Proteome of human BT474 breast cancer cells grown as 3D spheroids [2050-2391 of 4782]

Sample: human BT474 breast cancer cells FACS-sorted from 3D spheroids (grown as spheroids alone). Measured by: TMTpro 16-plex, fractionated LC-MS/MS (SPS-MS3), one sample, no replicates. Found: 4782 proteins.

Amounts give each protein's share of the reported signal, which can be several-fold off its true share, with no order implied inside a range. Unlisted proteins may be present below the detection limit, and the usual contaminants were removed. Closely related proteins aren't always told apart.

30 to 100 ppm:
- AAR2, Protein AAR2 homolog
- AATF, Protein AATF
- ACAD9, Complex I assembly factor ACAD9, mitochondrial
- ACADSB, Short/branched chain specific acyl-CoA dehydrogenase, mitochondrial
- ACOT13, Acyl-coenzyme A thioesterase 13
- ADD3, Gamma-adducin
- ADO, 2-aminoethanethiol dioxygenase
- AGO2, Protein argonaute-2
- AGPS, Alkyldihydroxyacetonephosphate synthase, peroxisomal
- AK6, Adenylate kinase isoenzyme 6
- AKR1C2, Aldo-keto reductase family 1 member C2
- AMPD2, AMP deaminase 2
- ANKRD50, Ankyrin repeat domain-containing protein 50
- AP1S1, AP-1 complex subunit sigma-1A
- ARF6, ADP-ribosylation factor 6
- ARHGEF7, Rho guanine nucleotide exchange factor 7
- ARMC6, Armadillo repeat-containing protein 6
- ARMH3, Armadillo-like helical domain-containing protein 3
- ASMTL, Probable bifunctional dTTP/UTP pyrophosphatase/methyltransferase protein
- ATG2B, Autophagy-related protein 2 homolog B
- ATG3, Ubiquitin-like-conjugating enzyme ATG3
- ATP1B1, Sodium/potassium-transporting ATPase subunit beta-1
- ATRX, Transcriptional regulator ATRX
- BACC1, BPTF-associated chromatin complex component 1
- BCAR3, Breast cancer anti-estrogen resistance protein 3
- BCCIP, BRCA2 and CDKN1A-interacting protein
- BCL7A, B-cell CLL/lymphoma 7 protein family member A
- BOLA2, BolA-like protein 2
- BRD2, Bromodomain-containing protein 2
- CAMK2G, Calcium/calmodulin-dependent protein kinase type II subunit gamma
- CANT1, Soluble calcium-activated nucleotidase 1
- CARHSP1, Calcium-regulated heat-stable protein 1
- CBL, E3 ubiquitin-protein ligase CBL
- CCDC22, Coiled-coil domain-containing protein 22
- CCDC25, Coiled-coil domain-containing protein 25
- CCDC93, Coiled-coil domain-containing protein 93
- CEP41, Centrosomal protein of 41 kDa
- CHAMP1, Chromosome alignment-maintaining phosphoprotein 1
- CHKA, Choline kinase alpha
- CHMP1A, Charged multivesicular body protein 1a
- CHMP5, Charged multivesicular body protein 5
- CIP2A, Protein CIP2A
- CIT, Citron Rho-interacting kinase
- CKB, Creatine kinase B-type
- CLASP1, CLIP-associating protein 1
- CLIC3, Chloride intracellular channel protein 3
- CLN5, Bis(monoacylglycero)phosphate synthase CLN5
- CLNS1A, Methylosome subunit pICln
- CMAS, N-acylneuraminate cytidylyltransferase
- COL1A2, Collagen alpha-2(I) chain
- COL3A1, Collagen alpha-1(III) chain
- CORO1C, Coronin-1C
- CREBBP, CREB-binding protein
- CROCC, Rootletin
- CRTAP, Cartilage-associated protein
- CRYM, Ketimine reductase mu-crystallin
- CSNK1D, Casein kinase I isoform delta
- CSRP1, Cysteine and glycine-rich protein 1
- CUL4A, Cullin-4A
- CWC15, Spliceosome-associated protein CWC15 homolog
- CWC27, Spliceosome-associated protein CWC27 homolog
- DAP3, Small ribosomal subunit protein mS29
- DCAF1, DDB1- and CUL4-associated factor 1
- DCPS, m7GpppX diphosphatase
- DCTN4, Dynactin subunit 4
- DDX18, ATP-dependent RNA helicase DDX18
- DDX24, ATP-dependent RNA helicase DDX24
- DDX39A, ATP-dependent RNA helicase DDX39A
- DHFR, Dihydrofolate reductase
- DHX29, ATP-dependent RNA helicase DHX29
- DLG3, Disks large homolog 3
- DNMBP, Dynamin-binding protein
- DPYD, Dihydropyrimidine dehydrogenase [NADP(+)]
- DYNLRB1, Dynein light chain roadblock-type 1
- DYRK1A, Dual specificity tyrosine-phosphorylation-regulated kinase 1A
- E9PSI1, Transmembrane 9 superfamily member
- ECE1, Endothelin-converting enzyme 1
- EEF1E1, Eukaryotic translation elongation factor 1 epsilon-1
- EFHD1, EF-hand domain-containing protein D1
- EHBP1L1, EH domain-binding protein 1-like protein 1
- EIF2B4, Translation initiation factor eIF2B subunit delta
- EIF4G3, Eukaryotic translation initiation factor 4 gamma 3
- ELAC2, Zinc phosphodiesterase ELAC protein 2
- ELAPOR1, Endosome/lysosome-associated apoptosis and autophagy regulator 1
- ELMO2, Engulfment and cell motility protein 2
- ELP1, Elongator complex protein 1
- EPB41L1, Band 4.1-like protein 1
- EPHA2, Ephrin type-A receptor 2
- ERBIN, Erbin
- ERGIC1, Endoplasmic reticulum-Golgi intermediate compartment protein 1
- ESD, S-formylglutathione hydrolase
- ESYT2, Extended synaptotagmin-2
- EXOC3, Exocyst complex component 3
- EXOSC3, Exosome complex component RRP40
- EXOSC7, Exosome complex component RRP42
- FAM114A2, Protein FAM114A2
- FAM3C, Protein FAM3C
- FERMT2, Fermitin family homolog 2
- FLOT1, Flotillin-1
- GAN, Gigaxonin
- GAR1, H/ACA ribonucleoprotein complex subunit 1
- GBP1, Guanylate-binding protein 1
- GBP2, Guanylate-binding protein 2
- GLA, Alpha-galactosidase A
- GLYR1, Cytokine-like nuclear factor N-PAC
- GNAI2, Guanine nucleotide-binding protein G(i) subunit alpha-2
- GNL3, Guanine nucleotide-binding protein-like 3
- GPALPP1, GPALPP motifs-containing protein 1
- GRPEL1, GrpE protein homolog 1, mitochondrial
- GSTM4, Glutathione S-transferase Mu 4
- GSTT2, Glutathione S-transferase theta-2
- GTF3C1, General transcription factor 3C polypeptide 1
- GTF3C4, General transcription factor 3C polypeptide 4
- GTPBP4, GTP-binding protein 4
- H3-7, Histone H3-7
- HBS1L, HBS1-like protein
- HGD, Homogentisate 1,2-dioxygenase
- HGH1, Protein HGH1 homolog
- HID1, Protein HID1
- HIRIP3, HIRA-interacting protein 3
- HLA-A, HLA class I histocompatibility antigen, A alpha chain
- HMGN5, High mobility group nucleosome-binding domain-containing protein 5
- HP1BP3, Heterochromatin protein 1-binding protein 3
- HS1BP3, HCLS1-binding protein 3
- HSDL2, Hydroxysteroid dehydrogenase-like protein 2
- IFI16, Gamma-interferon-inducible protein 16
- IGBP1, Immunoglobulin-binding protein 1
- IGF2BP2, Insulin-like growth factor 2 mRNA-binding protein 2
- IMPA1, Inositol monophosphatase 1
- INTS13, Integrator complex subunit 13
- IRF2BP2, Interferon regulatory factor 2-binding protein 2
- ITGA2, Integrin alpha-2
- ITPA, Inosine triphosphate pyrophosphatase
- ITSN2, Intersectin-2
- KCTD12, BTB/POZ domain-containing protein KCTD12
- KEAP1, Kelch-like ECH-associated protein 1
- KGD4, Alpha-ketoglutarate dehydrogenase component 4
- KIF2C, Kinesin-like protein KIF2C
- KIF4A, Chromosome-associated kinesin KIF4A
- KIFC1, Kinesin-like protein KIFC1
- KRI1, Protein KRI1 homolog
- KRR1, KRR1 small subunit processome component homolog
- L1RE1, LINE-1 retrotransposable element ORF1 protein
- LAD1, Ladinin-1
- LAMTOR1, Ragulator complex protein LAMTOR1
- LDLR, Low-density lipoprotein receptor
- LEO1, RNA polymerase-associated protein LEO1
- LGALS8, Galectin-8
- LSM14A, Protein LSM14 homolog A
- LSM14B, Protein LSM14 homolog B
- LUZP1, Leucine zipper protein 1
- MAD2L1, Mitotic spindle assembly checkpoint protein MAD2A
- METAP2, Methionine aminopeptidase 2
- METTL26, Methyltransferase-like 26
- MGME1, Mitochondrial genome maintenance exonuclease 1
- MIEN1, Migration and invasion enhancer 1
- MLH1, DNA mismatch repair protein Mlh1
- MLLT1, Protein ENL
- MORC2, ATPase MORC2
- MRPL17, Large ribosomal subunit protein bL17m
- MRPL40, Large ribosomal subunit protein mL40
- MRPL41, Large ribosomal subunit protein mL41
- MRPL47, Large ribosomal subunit protein uL29m
- MRPL9, Large ribosomal subunit protein bL9m
- MRPS18A, Large ribosomal subunit protein mL66
- MRPS18B, Small ribosomal subunit protein mS40
- MYH2, Myosin-2
- MYH6, Myosin-6
- MYLK, Myosin light chain kinase, smooth muscle
- MYO1E, Unconventional myosin-Ie
- NAB2, NGFI-A-binding protein 2
- NAGA, Alpha-N-acetylgalactosaminidase
- NCK2, Cytoplasmic protein NCK2
- NDC80, Kinetochore protein NDC80 homolog
- NDRG2, Protein NDRG2
- NDUFA7, NADH dehydrogenase [ubiquinone] 1 alpha subcomplex subunit 7
- NDUFS4, NADH dehydrogenase [ubiquinone] iron-sulfur protein 4, mitochondrial
- NDUFV3, NADH dehydrogenase [ubiquinone] flavoprotein 3, mitochondrial
- NEDD4, E3 ubiquitin-protein ligase NEDD4
- NEDD4L, E3 ubiquitin-protein ligase NEDD4-like
- NEDD8-MDP1, NEDD8-MDP1 readthrough
- NEK7, Serine/threonine-protein kinase Nek7
- NELFCD, Negative elongation factor C/D
- NFKB2, Nuclear factor NF-kappa-B p100 subunit
- NIPBL, Nipped-B-like protein
- NISCH, Nischarin
- NMT2, Glycylpeptide N-tetradecanoyltransferase 2
- NNT, NAD(P) transhydrogenase, mitochondrial
- NRAS, GTPase NRas
- NRBP1, Nuclear receptor-binding protein
- NRCAM, Neuronal cell adhesion molecule
- NT5C3A, Cytosolic 5'-nucleotidase 3A
- NUFIP2, FMR1-interacting protein NUFIP2
- NUP160, Nuclear pore complex protein Nup160
- NUP205, Nuclear pore complex protein Nup205
- NUP50, Nuclear pore complex protein Nup50
- OARD1, ADP-ribose glycohydrolase OARD1
- OGFOD1, Prolyl 3-hydroxylase OGFOD1
- OS9, Protein OS-9
- PAFAH1B3, Platelet-activating factor acetylhydrolase IB subunit alpha1
- PANK1, Pantothenate kinase 1
- PARG, Poly(ADP-ribose) glycohydrolase
- PCCA, Propionyl-CoA carboxylase alpha chain, mitochondrial
- PCCB, Propionyl-CoA carboxylase beta chain, mitochondrial
- PCTP, Phosphatidylcholine transfer protein
- PDK3, [Pyruvate dehydrogenase (acetyl-transferring)] kinase isozyme 3, mitochondrial
- PDLIM7, PDZ and LIM domain protein 7
- PDS5B, Sister chromatid cohesion protein PDS5 homolog B
- PHACTR4, Phosphatase and actin regulator 4
- PIK3R4, Phosphoinositide 3-kinase regulatory subunit 4
- PKN2, Serine/threonine-protein kinase N2
- PLBD2, Putative phospholipase B-like 2
- PLCG1, 1-phosphatidylinositol 4,5-bisphosphate phosphodiesterase gamma-1
- PLPBP, Pyridoxal phosphate homeostasis protein
- POF1B, Protein POF1B
- POFUT1, GDP-fucose protein O-fucosyltransferase 1
- POGZ, Pogo transposable element with ZNF domain
- POLD2, DNA polymerase delta subunit 2
- POLE3, DNA polymerase epsilon subunit 3
- POLR2L, DNA-directed RNA polymerases I, II, and III subunit RPABC5
- POP1, Ribonucleases P/MRP protein subunit POP1
- PPAN, Suppressor of SWI4 1 homolog
- PPIF, Peptidyl-prolyl cis-trans isomerase F, mitochondrial
- PPIL4, Peptidyl-prolyl cis-trans isomerase-like 4
- PPP1R14B, Protein phosphatase 1 regulatory subunit 14B
- PPP2R2A, Serine/threonine-protein phosphatase 2A 55 kDa regulatory subunit B alpha isoform
- PPP4R3B, Serine/threonine-protein phosphatase 4 regulatory subunit 3B
- PRIM2, DNA primase large subunit
- PRKAA1, 5'-AMP-activated protein kinase catalytic subunit alpha-1
- PRKACB, cAMP-dependent protein kinase catalytic subunit beta
- PRKAG1, 5'-AMP-activated protein kinase subunit gamma-1
- PRKCA, Protein kinase C alpha type
- PRKCD, Protein kinase C delta type
- PRKCI, Protein kinase C iota type
- PRPF38A, Pre-mRNA-splicing factor 38A
- PRPSAP2, Phosphoribosyl pyrophosphate synthase-associated protein 2
- PSIP1, PC4 and SFRS1-interacting protein
- PTPN12, Tyrosine-protein phosphatase non-receptor type 12
- PTPN2, Tyrosine-protein phosphatase non-receptor type 2
- PTPN6, Tyrosine-protein phosphatase non-receptor type 6
- QNG1, Queuosine 5'-phosphate N-glycosylase/hydrolase
- QSOX2, Sulfhydryl oxidase 2
- RAB11FIP1, Rab11 family-interacting protein 1
- RAB13, Ras-related protein Rab-13
- RAB18, Ras-related protein Rab-18
- RAB22A, Ras-related protein Rab-22A
- RAB25, Ras-related protein Rab-25
- RAB3GAP1, Rab3 GTPase-activating protein catalytic subunit
- RAB5B, Ras-related protein Rab-5B
- RABAC1, Prenylated Rab acceptor protein 1
- RAI14, Ankycorbin
- RBM15, RNA-binding protein 15
- RBM28, RNA-binding protein 28
- RIDA, 2-iminobutanoate/2-iminopropanoate deaminase
- RIF1, Telomere-associated protein RIF1
- RIOX2, Ribosomal oxygenase 2
- RIPOR1, Rho family-interacting cell polarization regulator 1
- RPL31, Large ribosomal subunit protein eL31
- RSU1, Ras suppressor protein 1
- RUFY1, RUN and FYVE domain-containing protein 1
- S100A6, Protein S100-A6
- SAMD4B, Protein Smaug homolog 2
- SAP30BP, SAP30-binding protein
- SCAF8, SR-related and CTD-associated factor 8
- SCAMP1, Secretory carrier-associated membrane protein 1
- SEC24D, Protein transport protein Sec24D
- SGF29, SAGA-associated factor 29
- SH3BGRL, Adapter SH3BGRL
- SH3GL1, Endophilin-A2
- SHC1, SHC-transforming protein 1
- SLC12A2, Solute carrier family 12 member 2
- SLC25A5, ADP/ATP translocase 2
- SLC2A1, Solute carrier family 2, facilitated glucose transporter member 1
- SMN1, Survival motor neuron protein
- SNRPC, U1 small nuclear ribonucleoprotein C
- SNTB2, Beta-2-syntrophin
- SNX9, Sorting nexin-9
- SPDL1, Protein Spindly
- SPECC1L, Cytospin-A
- SPTBN4, Spectrin beta chain, non-erythrocytic 4
- SREK1, Splicing regulatory glutamine/lysine-rich protein 1
- SRPRA, Signal recognition particle receptor subunit alpha
- SRSF11, Serine/arginine-rich splicing factor 11
- SSU72, RNA polymerase II subunit A C-terminal domain phosphatase SSU72
- STAM2, Signal transducing adapter molecule 2
- STAMBP, STAM-binding protein
- STK38, Serine/threonine-protein kinase 38
- STRN3, Striatin-3
- SYF2, Pre-mRNA-splicing factor SYF2
- SYNM, Synemin
- SYNRG, Synergin gamma
- TARS2, Threonine--tRNA ligase, mitochondrial
- TATDN1, Deoxyribonuclease TATDN1
- TBC1D22A, TBC1 domain family member 22A
- TBC1D5, TBC1 domain family member 5
- TBCK, TBC domain-containing protein kinase-like protein
- TBK1, Serine/threonine-protein kinase TBK1
- TBL3, Transducin beta-like protein 3
- THOC1, THO complex subunit 1
- THOC2, THO complex subunit 2
- THOC3, THO complex subunit 3
- TJP3, Tight junction protein ZO-3
- TK1, Thymidine kinase, cytosolic
- TM9SF2, Transmembrane 9 superfamily member 2
- TMEM263, Transmembrane protein 263
- TOM1L2, TOM1-like protein 2
- TRAPPC3, Trafficking protein particle complex subunit 3
- TRAPPC5, Trafficking protein particle complex subunit 5
- TRIM3, Tripartite motif-containing protein 3
- TRIO, Triple functional domain protein
- TRIP13, Pachytene checkpoint protein 2 homolog
- TRMT112, Multifunctional methyltransferase subunit TRM112-like protein
- TSR1, Pre-rRNA-processing protein TSR1 homolog
- TTC1, Tetratricopeptide repeat protein 1
- TTC5, Tetratricopeptide repeat protein 5
- TXN2, Thioredoxin, mitochondrial
- TXNDC9, Thioredoxin domain-containing protein 9
- UBXN6, UBX domain-containing protein 6
- UBXN7, UBX domain-containing protein 7
- UHRF1, E3 ubiquitin-protein ligase UHRF1
- USP11, Ubiquitin carboxyl-terminal hydrolase 11
- USP19, Ubiquitin carboxyl-terminal hydrolase 19
- VDAC3, Non-selective voltage-gated ion channel VDAC3
- VPS16, Vacuolar protein sorting-associated protein 16 homolog
- VPS18, Vacuolar protein sorting-associated protein 18 homolog
- VPS4A, Vacuolar protein sorting-associated protein 4A
- VPS53, Vacuolar protein sorting-associated protein 53 homolog
- WASF2, Actin-binding protein WASF2
- WDHD1, WD repeat and HMG-box DNA-binding protein 1
- WDR12, Ribosome biogenesis protein WDR12
- WDR3, WD repeat-containing protein 3
- WDR33, pre-mRNA 3' end processing protein WDR33
- WDR36, WD repeat-containing protein 36
- WDR5, WD repeat-containing protein 5
- WDR73, Integrator complex assembly factor WDR73
- WDR82, WD repeat-containing protein 82
- WTAP, Pre-mRNA-splicing regulator WTAP
- YJU2, Splicing factor YJU2
- ZHX2, Zinc fingers and homeoboxes protein 2
- ZHX3, Zinc fingers and homeoboxes protein 3
- ZMYND8, MYND-type zinc finger-containing chromatin reader ZMYND8
- ZNF638, Zinc finger protein 638